## Flavobacterium johnsoniae panB (3-methyl-2-oxobutanoate hydroxymethyltransferase)

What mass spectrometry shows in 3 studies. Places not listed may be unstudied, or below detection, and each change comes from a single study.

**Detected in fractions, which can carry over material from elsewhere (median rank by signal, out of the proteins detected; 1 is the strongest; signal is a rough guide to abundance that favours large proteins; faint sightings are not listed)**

cultured cells, membranes — no. 200 of 1600 (1 study)
cultured cells, outer membrane — no. 300 of 1800 (1 study)
cultured cells, soluble fraction — no. 650 of 2400 (1 study)